## Uxt, Protein UXT, Rattus norvegicus [Q63ZY7]

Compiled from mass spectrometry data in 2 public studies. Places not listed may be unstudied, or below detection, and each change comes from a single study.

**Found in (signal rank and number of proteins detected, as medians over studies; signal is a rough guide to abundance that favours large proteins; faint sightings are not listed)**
- PC12 cells	rank 1000 of 1900 (1 study)
- INS-1E cells	rank 6400 of 10000 (1 study)

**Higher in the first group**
- rat PC12 cells (total cell lysate); ATG5 knockout vs wild type: 1.9-fold (n=3)